# NDST1 (Bifunctional heparan sulfate N-deacetylase/N-sulfotransferase 1), Homo sapiens

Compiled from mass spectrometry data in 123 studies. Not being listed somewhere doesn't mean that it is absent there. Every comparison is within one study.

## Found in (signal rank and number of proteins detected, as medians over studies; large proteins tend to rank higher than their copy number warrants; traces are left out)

- metastatic pancreatic ductal adenocarcinoma tumor; #1000 of 7000 (1 study)
- bone marrow mesenchymal stromal cells; #1200 of 5800 (1 study)
- blood platelets; #1100 of 4100 (1 study)
- SIG-M5 cells; #1600 of 5800 (1 study)
- Ishikawa cells; #1300 of 3900 (1 study)
- cerebrospinal fluid; #730 of 1200 (2 studies, 650 to 800)
- synovial fibroblasts; #1900 of 6000 (1 study)
- urothelial cells; #2400 of 7500 (1 study)
- urothelial cells (Homo sapiens with BK polyomavirus); #2400 of 7500 (1 study)
- sonicate fluid; #1500 of 2700 (1 study)
- neutrophils; #1500 of 2900 (1 study)
- kidney tubular epithelial cells; #2800 of 9200 (1 study)
- K029A cells; #2400 of 6600 (1 study)
- renal proximal tubular epithelial cells; #2700 of 7500 (1 study)
- SK-BR-3 cells; #2400 of 5600 (1 study)
- renal proximal tubular epithelial cells (Homo sapiens with BK polyomavirus); #2800 of 7500 (1 study)
- lung endothelial cells; #3200 of 8500 (1 study)
- skeletal muscle fibers; #2000 of 3200 (1 study)
- D283 Med cells; #3500 of 9600 (1 study)
- PLB-985 cells; #2800 of 5900 (1 study)
- kidney endothelial cells; #3400 of 8500 (1 study)
- cardiac endothelial cells; #3500 of 8400 (1 study)
- fibroblasts; #3100 of 6800 (3 studies, 2400 to 3800)
- skin fibroblasts; #2900 of 5700 (3 studies, 2300 to 5500)
- N/TERT-1 keratinocytes; #3200 of 6900 (1 study)
- HFFF2 cells; #3300 of 6700 (1 study)
- proximal tubular epithelial cells; #3200 of 6400 (1 study)
- aortic endothelial cells; #3800 of 8600 (1 study)
- 1BR3-hTERT cells; #3500 of 7400 (1 study)
- T47D cells; #3100 of 5600 (1 study)
- blood outgrowth endothelial cells; #3800 of 8300 (1 study)
- fibroblasts (Homo sapiens with Human betaherpesvirus 5); #3500 of 6900 (1 study)
- A549 cells (Homo sapiens with Influenza A virus); #3900 of 8600 (1 study)
- brain endothelial cells; #4000 of 8500 (1 study)
- liver endothelial cells; #4000 of 8400 (1 study)
- monocyte-derived macrophages; #3500 of 6300 (2 studies, 3300 to 3700)
- MM6 cells; #3500 of 5900 (1 study)
- mesangial cells; #3800 of 6800 (1 study)
- iPSC-derived cardiac cells; #3800 of 6800 (1 study)
- Mono-Mac-6 cells; #3500 of 6000 (1 study)
- BT-474 cells; #4100 of 7700 (2 studies, 2700 to 5500)
- MRC-5 cells (Homo sapiens with Simian adenovirus Y25 with Severe acute respiratory syndrome coronavirus 2); #3600 of 5900 (1 study)
- ARPE-19 cells; #4300 of 8300 (1 study)
- mammary xenograft tumor (Homo sapiens with Mus musculus); #4300 of 8300 (1 study)
- TIG-3 cells; #3900 of 6700 (1 study)
- SK-MEL-28 cells; #5000 of 11000 (1 study)
- Huh7 cells (Homo sapiens with SARS coronavirus); #3900 of 6500 (1 study)
- MRC-5 cells; #3700 of 5900 (1 study)
- MDA-MB-468 cells; #4400 of 8200 (2 studies, 3300 to 5400)
- U2OS cells; #4300 of 7800 (6 studies, 1800 to 5800)
- placenta barrier model; #4100 of 7000 (1 study)
- astrocytes; #3600 of 5600 (1 study)
- HUVEC; #4200 of 7300 (2 studies)
- MEL202 R625G-DEG cells; #4400 of 7900 (1 study)
- MDA-MB-231-LM2 cells; #3700 of 5600 (1 study)
- mesenchymal stem cells; #4100 of 6800 (1 study)
- SaOS-2 cells; #4200 of 7000 (1 study)
- valve interstitial cells; #4400 of 7600 (1 study)
- dermal fibroblasts; #4000 of 6200 (4 studies, 2800 to 4400)
- astrocytes (Homo sapiens with Severe acute respiratory syndrome coronavirus 2); #3800 of 5600 (1 study)
- MCF10A cells; #3800 of 5600 (1 study)
- MDA-MB-231 cells; #3800 of 5600 (1 study)
- astrocytes (Homo sapiens with Human immunodeficiency virus 1 with Severe acute respiratory syndrome coronavirus 2); #3800 of 5600 (1 study)
- osteoblasts; #4300 of 7100 (1 study)
- HT-1080 cells; #4800 of 8900 (1 study)
- SUM159PT cells; #3900 of 5600 (1 study)
- iPSC-derived endothelial cells; #4300 of 6700 (1 study)
- HL-60 cells; #4000 of 5700 (1 study)
- OVCAR-3 cells; #4900 of 8700 (2 studies, 3700 to 6100)
- Huh7 cells; #4600 of 7600 (5 studies, 3900 to 5900)
- Huh7 cells (Homo sapiens with Severe acute respiratory syndrome coronavirus 2); #4600 of 7600 (1 study)
- SH-SY5Y cells; #5200 of 9400 (3 studies, 2700 to 6700)
- HFFF-TERT fibroblasts (Homo sapiens with Human betaherpesvirus 5); #4200 of 6200 (1 study)
- Flp-In T-REx 293 cells; #5000 of 8300 (1 study)
- LM2 cells; #4600 of 7100 (1 study)
- MCF7 and T47D cells; #4800 of 7400 (1 study)
- hepatic stellate cells; #4500 of 6400 (1 study)
- bone marrow mesenchymal stem cells; #4700 of 7100 (1 study)
- induced pluripotent stem cells; #5300 of 8800 (2 studies, 4300 to 6300)
- WM239A cells; #4800 of 7200 (1 study)
- liver sinusoidal endothelial cells; #4700 of 6800 (1 study)
- 293T cells; #5000 of 7600 (1 study)
- Huh7 cells (Homo sapiens with MERS coronavirus); #4800 of 6900 (1 study)
- 293T cells (Homo sapiens with Severe acute respiratory syndrome coronavirus 2); #5000 of 7600 (1 study)
- Caco-2 cells; #4900 of 7100 (2 studies, 4600 to 5100)
- induced neurons; #5200 of 8000 (2 studies, 4200 to 6200)
- Calu-3 cells (Homo sapiens with Severe acute respiratory syndrome coronavirus 2); #5000 of 7400 (1 study)
- MCF7 cells; #5400 of 8600 (3 studies, 5300 to 5600)
- HEK293 Flp-In cells; #5400 of 8400 (1 study)
- foreskin fibroblasts; #5600 of 8800 (1 study)
- embryonic stem cells; #5700 of 8900 (1 study)
- HEK293 cells; #5600 of 8700 (3 studies, 4700 to 5700)
- pancreatic tumor; #5300 of 7600 (1 study)
- embryoid bodies; #6000 of 9500 (1 study)
- 1321N1 cells; #6400 of 11000 (1 study)
- endothelial colony forming cells; #5700 of 8300 (1 study)
- lentoid bodies; #5800 of 8700 (1 study)
- HepG2 cells; #6100 of 8900 (2 studies, 5700 to 6500)
- HCT116 cells; #6400 of 9900 (2 studies, 6100 to 6700)
- LS180 cells; #7300 of 11000 (1 study)
- iPSC-derived cardiomyocytes; #7600 of 11000 (1 study)

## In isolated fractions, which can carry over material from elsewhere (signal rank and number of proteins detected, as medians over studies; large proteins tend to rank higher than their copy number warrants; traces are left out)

- PANC-1 cells, culture medium; #300 of 1200 (1 study)
- A549 cells, early endosomes (Homo sapiens with Influenza A virus); #1000 of 7400 (1 study)
- metastatic melanoma tissue, extracellular vesicles; #1300 of 6000 (1 study)

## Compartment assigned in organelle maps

- golgi apparatus; Flp-In 293 cells, liver, HEK293 cells, SGBS adipocytes
- Golgi apparatus, including endosome and lysosome; HCC827 cells, MCF7 cells, NCI-H322 cells, U251 cells
- Golgi apparatus; U2OS cells, iNeurons

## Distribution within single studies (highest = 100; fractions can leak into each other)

- soft tissue cancer cell lines 100, biliary tract cancer cell lines 90, kidney cancer cell lines 74, bone cancer cell lines 72, down to haematopoietic and lymphoid cancer cell lines 30
- SK-BR-3 cells 100, HCC1187 cells 58, BT-549 cells 46, LCC2 cells 43, down to HCC1937 cells 32
- HCC1419 cells 100, T47D cells 85, MDA-MB-157 cells 67, CAL-51 cells 41, down to BT-20 cells 37
- HCC2157 cells 100, MDA-MB-453 cells 75, BT-549 cells 71, MDA-MB-468 cells 61, down to HCC1937 cells 39
- MV4-11 cells 100, MM1 cells 94, SIG-M5 cells 76, PLB-985 cells 25, down to UT-7 cells 8
- KOPN-8 cells 100, Kasumi-10 cells 89, COG-LL-394h cells 84, CCRF-SB cells 83, down to Kasumi-9 cells 29
- fractions of HEK293T cells: REEP5-positive ER membrane vesicles 100, microsomes 40, whole 15
- fractions of MDA-MB-231 cells: motile vesicles 100, large extracellular vesicles 58, blebbisomes 49, small extracellular vesicles 23

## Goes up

- osteogenic induction for 14 days vs growth medium (day 0), mock control cells, in human ASC/TERT1 adipose-derived mesenchymal stem cells carrying an empty vector: 1.6x (n=3)
- doxycycline-induced AFG3L2 E408Q vs uninduced (DMSO), in human HEK cells with inducible His-tagged AFG3L2: 1.6x (n=5)
- Inflachromene (5 days) vs untreated, in proliferative early-passage human IMR90 lung fibroblasts: 1.6x (n=3)
- DMAG-17 (3 days) vs untreated, in proliferative early-passage human IMR90 lung fibroblasts: 1.9x (n=3)
- day 1 vs day 0 of neuronal differentiation, in H9 human embryonic stem cells differentiating into induced neurons by NGN2 induction: 1.4x (n=2)
- day 2 vs day 0 of neuronal differentiation, in H9 human embryonic stem cells differentiating into induced neurons by NGN2 induction: 1.5x (n=2)
- day 6 vs day 0 of neuronal differentiation, in H9 human embryonic stem cells differentiating into induced neurons by NGN2 induction: 1.5x (n=2)
- day 8 vs day 0 of neuronal differentiation, in H9 human embryonic stem cells differentiating into induced neurons by NGN2 induction: 1.8x (n=2); this study has 3 more such comparisons
- ATG12 knockout vs wild type, in human H9 embryonic stem cell-derived induced neurons at day 20 of differentiation: 1.4x (n=4)
- day 14 of neuronal induction vs undifferentiated iPSCs, in human iPSC-derived cells carrying doxycycline-inducible NGN2, cultured feeder-free: 1.7x (n=3)
- iPSC-derived endothelial cells (day 21) vs undifferentiated iPSCs, in human iPSC-derived endothelial cells vs human induced pluripotent stem cells: 3.1x (n=3)
- day 17 of differentiation vs day 0, in human induced pluripotent stem cells differentiated into keratinocytes in culture: 1.8x (n=5)
- day 4 of differentiation vs day 0 iPSCs, in human Ff-I01 iPSCs differentiated into hepatocyte-like cells in 2D culture: 1.8x (n=2)
- day 7 of differentiation vs day 0 iPSCs, in human Ff-I01 iPSCs differentiated into hepatocyte-like cells in 2D culture: 2.1x (n=3)
- day 9 of differentiation vs day 0 iPSCs, in human Ff-I01 iPSCs differentiated into hepatocyte-like cells in 2D culture: 1.8x (n=3)
- day 11 of differentiation vs day 0 iPSCs, in human Ff-I01 iPSCs differentiated into hepatocyte-like cells in 2D culture: 2.2x (n=3); this study has 3 more such comparisons
- LNCaP prostate cancer cells vs benign RWPE-1 cells, both in MEM, in human LNCaP prostate cancer cells vs human RWPE-1 benign prostate epithelial cells: 1.6x (n=3)
- 10 nM R1881 vs ethanol vehicle, in human LNCaP cells grown in charcoal-stripped serum medium: 1.7x (n=3)
- compound T (48 h) vs DMSO, in human LNCaP cells: 1.5x (n=3)
- TGF-β1 (10 days) vs untreated, in human MCF10A cells: 1.4x (n=2)
- tamoxifen-resistant (TAMR) vs parental, both serum-starved and unstimulated, in human MCF7 breast cancer cells: 1.7x (n=3)
- TBXT-inhibiting DARPin D4 vs control DARPin E3_5, both with non-targeting sgRNA, in human UM-Chor1 chordoma cells expressing Cas9: 2x (n=3)
- TBXT-inhibiting DARPin D4 vs control DARPin E3_5, both with IGFBP3 knockout, in human UM-Chor1 chordoma cells expressing Cas9: 1.9x (n=3)

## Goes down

- STM METTL3 inhibitor vs DMSO, in secreted proteins in conditioned medium of cultured human cells: 1.3x (n=4)
- 5 µM FRB44 vs untreated, in patient-derived GNS166 glioma stem cells cultured as adherent neural stem cell cultures: quantified only in Control (n=4)
- 5 µM FRB56 vs untreated, in patient-derived GNS166 glioma stem cells cultured as adherent neural stem cell cultures: quantified only in Control (n=4)
- chronic heat stress 39 °C for 1 day vs 37 °C, wild type, in human HEK293T cells: 1.8x (n=3)
- chronic heat stress 39 °C for 4 days vs 37 °C, wild type, in human HEK293T cells: 1.7x (n=3)
- chronic heat stress 39 °C for 1 day vs 37 °C, Hsp90α knockout, in human HEK293T cells: 1.9x (n=3)
- miR-34a vs negative control siRNA, in human HEK293T cells: 1.3x (n=5)
- PRMT6 knockout vs none, both in JMJD5 knockout cells, in human HepG2 cells: 1.5x (n=3)
- HCMV infection (72 h) vs mock, in ZAP knockout cells, in human HFF-1 foreskin fibroblasts: 1.6x (n=4)
- iPSC 201B7 vs parental dermal fibroblasts, in human induced pluripotent stem cells 201B7 vs human dermal fibroblasts HDF1388 in culture: 3.1x (n=3)
- chronic BRAF-inhibitor resistant vs parental, both DMSO-treated, in human K029A melanoma cells: 2.6x (n=3)
- differentiation day 1 (24 h) vs proliferating myoblasts (day -1), in immortalized human KM155C25 skeletal muscle satellite cells: 1.4x (n=3)
- long-term estrogen deprivation vs parental regular medium, in human MCF7 breast cancer cells: 1.5x (n=3)
- palbociclib (7 days) vs DMSO, in serum-free culture medium of human MDA-MB-231 breast cancer cells: 1.3x (n=3)
- KSFM vs MEM culture medium in RWPE-1 cells, in human RWPE-1 benign prostate epithelial cells: 1.5x (n=3)
- MVA infection (12 h) vs mock-infected (12 h), in PMA-differentiated human THP-1 macrophages: 1.5x (n=2)
- MVA infection with cytosine arabinoside (12 h) vs mock-infected (12 h), in PMA-differentiated human THP-1 macrophages: 1.6x (n=2)
- temozolomide for 6 days vs untreated, in human U251 glioblastoma cells under continuous temozolomide treatment: 1.5x (n=5)

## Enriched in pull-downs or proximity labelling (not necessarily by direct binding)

- nanoparticle set B enrichment vs no nanoparticles, in human cerebrospinal fluid peptides in the flow-through of mixed-mode anion exchange glycopeptide enrichment: quantified only in Nanoparticle B (n=2)
- miniTurbo-NEDD4-1 proximity labeling vs miniTurbo alone, in streptavidin pull-downs of biotinylated proteins from human T-REx Flp-In HEK293 cells expressing Flag-miniTurbo: 10x (n=2)
- YnPal probe vs palmitic acid control, in NeutrAvidin pull-downs of clicked lipid-probe-labelled proteins from human HEK293T cells: quantified only in YnPal wild type (n=2)

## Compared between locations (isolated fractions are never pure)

- late vs early endosomes, infected without amphotericin B, in Homo sapiens A549 cells: 3.3x lower (n=3)
- MoVes vs small EVs, in extracellular vesicles from human MDA-MB-231 breast cancer cells: 4.4x higher (n=3)
- fibroblast-like synoviocytes vs mesenchymal stromal cells, in Homo sapiens: 2.4x lower (n=5)